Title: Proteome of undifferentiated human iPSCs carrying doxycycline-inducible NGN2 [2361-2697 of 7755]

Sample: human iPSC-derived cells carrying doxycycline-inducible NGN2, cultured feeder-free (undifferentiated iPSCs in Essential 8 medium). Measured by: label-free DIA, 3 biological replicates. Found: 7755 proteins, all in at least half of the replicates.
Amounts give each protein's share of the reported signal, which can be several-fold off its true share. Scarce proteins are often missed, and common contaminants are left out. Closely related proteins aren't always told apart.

2361. ACAT1	52 ppm
2362. CNOT9	52 ppm
2363. MRE11	51 ppm
2364. GIT1	51 ppm
2365. WBP2	51 ppm
2366. MTPAP	51 ppm
2367. THUMPD3	51 ppm
2368. RABL3	51 ppm
2369. WDR70	51 ppm
2370. DHODH	51 ppm
2371. MAK16	51 ppm
2372. AARS2	51 ppm
2373. SNX1	51 ppm
2374. BLOC1S1	51 ppm
2375. VBP1	51 ppm
2376. ATP2B1	51 ppm
2377. ATL2	51 ppm
2378. MRPS26	51 ppm
2379. FERMT2	51 ppm
2380. CYRIB	51 ppm
2381. RNF7	51 ppm
2382. SORT1	51 ppm
2383. CMPK1	51 ppm
2384. EMC3	51 ppm
2385. TP53I3	51 ppm
2386. ATAD3B	51 ppm
2387. HPDL	51 ppm
2388. MRPS18A	51 ppm
2389. POLR1D	51 ppm
2390. MAVS	51 ppm
2391. PNKP	51 ppm
2392. ACAD9	51 ppm
2393. DCTN3	51 ppm
2394. MRPL34	51 ppm
2395. GSK3B	51 ppm
2396. TRAPPC5	51 ppm
2397. PEG10	51 ppm
2398. NLGN4Y	51 ppm
2399. GTF3C3	51 ppm
2400. MFF	51 ppm
2401. ARHGAP17	51 ppm
2402. CDCA8	51 ppm
2403. ACOX1	51 ppm
2404. HIKESHI	51 ppm
2405. MYDGF	51 ppm
2406. IFT27	50 ppm
2407. POLR2I	50 ppm
2408. NOP9	50 ppm
2409. ZFPL1	50 ppm
2410. NVL	50 ppm
2411. GBA1	50 ppm
2412. C8orf33	50 ppm
2413. ASCC3	50 ppm
2414. DCTN1	50 ppm
2415. TBCE	50 ppm
2416. DPH5	50 ppm
2417. ACAA1	50 ppm
2418. GFUS	50 ppm
2419. ENO3	50 ppm
2420. NCAM1	50 ppm
2421. SFRP2	50 ppm
2422. FABP3	50 ppm
2423. COASY	50 ppm
2424. RBM15	50 ppm
2425. TMX3	50 ppm
2426. GRAMD1A	50 ppm
2427. SDAD1	50 ppm
2428. MED1	50 ppm
2429. PPP1R8	50 ppm
2430. ARHGEF40	50 ppm
2431. SAP30BP	50 ppm
2432. CNBP	50 ppm
2433. YTHDC2	50 ppm
2434. TP53RK	50 ppm
2435. QTRT2	50 ppm
2436. TSFM	50 ppm
2437. ENO2	50 ppm
2438. NUBP2	50 ppm
2439. HDHD2	50 ppm
2440. LEMD2	49 ppm
2441. RAP1GDS1	49 ppm
2442. RMDN1	49 ppm
2443. REEP4	49 ppm
2444. INPPL1	49 ppm
2445. MRPS9	49 ppm
2446. USP48	49 ppm
2447. LAMTOR2	49 ppm
2448. TMUB1	49 ppm
2449. QRSL1	49 ppm
2450. METTL13	49 ppm
2451. CD276	49 ppm
2452. MAD1L1	49 ppm
2453. POLR2G	49 ppm
2454. CGGBP1	49 ppm
2455. DIABLO	49 ppm
2456. ATP5MJ	49 ppm
2457. UBE2A	49 ppm
2458. SAAL1	49 ppm
2459. TMED7	49 ppm
2460. STAU2	49 ppm
2461. NDUFAF7	49 ppm
2462. RAE1	49 ppm
2463. FLVCR1	49 ppm
2464. KIFBP	49 ppm
2465. GPX4	49 ppm
2466. SPAG7	49 ppm
2467. STON2	49 ppm
2468. SNUPN	49 ppm
2469. AKR7A2	49 ppm
2470. MARK3	49 ppm
2471. MRPL16	49 ppm
2472. WNK1	48 ppm
2473. SEPTIN6	48 ppm
2474. MRPL1	48 ppm
2475. CTDP1	48 ppm
2476. CTR9	48 ppm
2477. XPO4	48 ppm
2478. MYO1D	48 ppm
2479. MSH3	48 ppm
2480. TST	48 ppm
2481. UBXN4	48 ppm
2482. PIGS	48 ppm
2483. GOLGA4	48 ppm
2484. EFL1	48 ppm
2485. PTDSS2	48 ppm
2486. MANF	48 ppm
2487. WDR44	48 ppm
2488. SBDS	48 ppm
2489. PDCD2L	48 ppm
2490. SLC7A5	48 ppm
2491. DNAJC2	48 ppm
2492. KDM3B	48 ppm
2493. ASH2L	47 ppm
2494. ERAP1	47 ppm
2495. WDR26	47 ppm
2496. TMED4	47 ppm
2497. EHMT2	47 ppm
2498. PPP3CB	47 ppm
2499. SCYL2	47 ppm
2500. UCK1	47 ppm
2501. EXOC5	47 ppm
2502. NAV1	47 ppm
2503. POFUT1	47 ppm
2504. IGFBP2	47 ppm
2505. FANCI	47 ppm
2506. MAP2	47 ppm
2507. TIMM9	47 ppm
2508. SKIC2	47 ppm
2509. ELMOD2	47 ppm
2510. C11orf98	47 ppm
2511. CIP2A	47 ppm
2512. BRD3	47 ppm
2513. CA2	47 ppm
2514. DYNC2H1	47 ppm
2515. GCA	47 ppm
2516. POLR1B	47 ppm
2517. ATP5PF	47 ppm
2518. KIF20A	47 ppm
2519. CPT2	47 ppm
2520. GINS4	47 ppm
2521. UBFD1	47 ppm
2522. IGSF8	46 ppm
2523. WFS1	46 ppm
2524. MRPL10	46 ppm
2525. RRP7A	46 ppm
2526. YAP1	46 ppm
2527. MPST	46 ppm
2528. IMPDH1	46 ppm
2529. CNOT2	46 ppm
2530. BTAF1	46 ppm
2531. ARMC1	46 ppm
2532. MAP7	46 ppm
2533. CDC34	46 ppm
2534. CHD8	46 ppm
2535. HBS1L	46 ppm
2536. POP1	46 ppm
2537. EHD1	46 ppm
2538. HSD17B7	46 ppm
2539. SLC7A8	46 ppm
2540. PROCR	46 ppm
2541. HECTD1	46 ppm
2542. CD320	46 ppm
2543. UBXN7	46 ppm
2544. ALG6	46 ppm
2545. POLRMT	46 ppm
2546. HGS	46 ppm
2547. NCK1	46 ppm
2548. USP24	46 ppm
2549. SLC25A10	46 ppm
2550. PPIF	46 ppm
2551. TXNL4A	45 ppm
2552. TTI1	45 ppm
2553. ERMP1	45 ppm
2554. NT5C2	45 ppm
2555. SEMA5B	45 ppm
2556. CCS	45 ppm
2557. PTPRJ	45 ppm
2558. HTT	45 ppm
2559. LYRM4	45 ppm
2560. PPP4R1	45 ppm
2561. PPT1	45 ppm
2562. BOD1	45 ppm
2563. ISOC2	45 ppm
2564. RALA	45 ppm
2565. TRIP10	45 ppm
2566. DNAJC10	45 ppm
2567. RIOX1	45 ppm
2568. PIGT	45 ppm
2569. TSG101	45 ppm
2570. UPF2	45 ppm
2571. UTRN	45 ppm
2572. UQCC1	45 ppm
2573. ACBD3	45 ppm
2574. ANO6	45 ppm
2575. RABL6	45 ppm
2576. CSK	45 ppm
2577. ARHGEF1	45 ppm
2578. MRPS12	45 ppm
2579. PC	45 ppm
2580. RIDA	45 ppm
2581. ACOT1	44 ppm
2582. GPHN	44 ppm
2583. GLA	44 ppm
2584. COA7	44 ppm
2585. DHFR	44 ppm
2586. RNF2	44 ppm
2587. ITSN1	44 ppm
2588. FHL3	44 ppm
2589. MRPS24	44 ppm
2590. RAI14	44 ppm
2591. PML	44 ppm
2592. SF1	44 ppm
2593. GCLC	44 ppm
2594. RNASEH2C	44 ppm
2595. PRIM1	44 ppm
2596. SLC5A6	44 ppm
2597. EHD3	44 ppm
2598. MPHOSPH6	44 ppm
2599. CDK6	44 ppm
2600. SEPTIN10	44 ppm
2601. TIPRL	44 ppm
2602. GNAI1	44 ppm
2603. FBXO2	44 ppm
2604. ESRP1	44 ppm
2605. WASL	44 ppm
2606. RTF2	44 ppm
2607. SHCBP1	44 ppm
2608. PRIM2	44 ppm
2609. ERLIN1	44 ppm
2610. EPB41L3	44 ppm
2611. WTAP	44 ppm
2612. MFSD10	44 ppm
2613. BRK1	44 ppm
2614. TBC1D15	43 ppm
2615. SLX9	43 ppm
2616. GAK	43 ppm
2617. OGFR	43 ppm
2618. GAA	43 ppm
2619. THOC5	43 ppm
2620. PPP2R1B	43 ppm
2621. MED23	43 ppm
2622. CEP170	43 ppm
2623. DCXR	43 ppm
2624. TFIP11	43 ppm
2625. TRUB1	43 ppm
2626. PLEKHA5	43 ppm
2627. UBLCP1	43 ppm
2628. WDR5	43 ppm
2629. ADI1	43 ppm
2630. ACY1	43 ppm
2631. AKAP8L	43 ppm
2632. NSUN5	43 ppm
2633. CHCHD4	43 ppm
2634. OXA1L	43 ppm
2635. VPS45	43 ppm
2636. MYO18A	43 ppm
2637. LANCL2	43 ppm
2638. AMPD2	43 ppm
2639. ROCK2	43 ppm
2640. PAK4	43 ppm
2641. CHAF1A	43 ppm
2642. ELP2	43 ppm
2643. PCYT1A	43 ppm
2644. WASF2	43 ppm
2645. NUP43	43 ppm
2646. ELMO1	42 ppm
2647. DCTPP1	42 ppm
2648. GEMIN6	42 ppm
2649. GINS3	42 ppm
2650. PITRM1	42 ppm
2651. XPNPEP3	42 ppm
2652. LDB1	42 ppm
2653. UNC119B	42 ppm
2654. CFAP20	42 ppm
2655. PPM1A	42 ppm
2656. CLP1	42 ppm
2657. GGA2	42 ppm
2658. LDAH	42 ppm
2659. SLC4A1AP	42 ppm
2660. H1-0	42 ppm
2661. NDUFA7	42 ppm
2662. QTRT1	42 ppm
2663. ZMYM3	42 ppm
2664. CERT1	42 ppm
2665. SUPV3L1	42 ppm
2666. ANAPC1	42 ppm
2667. RNF181	42 ppm
2668. BPNT2	42 ppm
2669. KIN	42 ppm
2670. ZNF281	42 ppm
2671. SEC24A	42 ppm
2672. MMUT	42 ppm
2673. STXBP1	42 ppm
2674. ESYT2	42 ppm
2675. CDK2	42 ppm
2676. CHD1L	42 ppm
2677. VAMP8	42 ppm
2678. SORBS2	42 ppm
2679. ADK	42 ppm
2680. CLCN7	42 ppm
2681. CYB5R1	42 ppm
2682. PDK3	42 ppm
2683. C11orf68	42 ppm
2684. AARSD1	41 ppm
2685. CCDC12	41 ppm
2686. RNF40	41 ppm
2687. PRPF38B	41 ppm
2688. COPS7A	41 ppm
2689. RBM42	41 ppm
2690. ENPP1	41 ppm
2691. KIAA0319L	41 ppm
2692. GGH	41 ppm
2693. GPAA1	41 ppm
2694. NEDD4L	41 ppm
2695. CNOT10	41 ppm
2696. PARG	41 ppm
2697. PXDN	41 ppm